Cavia porcellus LAMB1 – Uncharacterized protein [A0A286X8W2]

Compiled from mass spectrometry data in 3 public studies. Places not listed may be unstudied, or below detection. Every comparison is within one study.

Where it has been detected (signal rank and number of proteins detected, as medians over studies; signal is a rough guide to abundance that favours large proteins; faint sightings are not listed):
choroid | no. 140 of 6700 (1 study)
sclera | no. 320 of 6100 (1 study)
cochlea | no. 270 of 1300 (1 study)

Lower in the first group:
aortic constriction plus isoproterenol heart failure vs sham control, in left ventricle free wall of guinea pig hearts: 1.4x (n=4)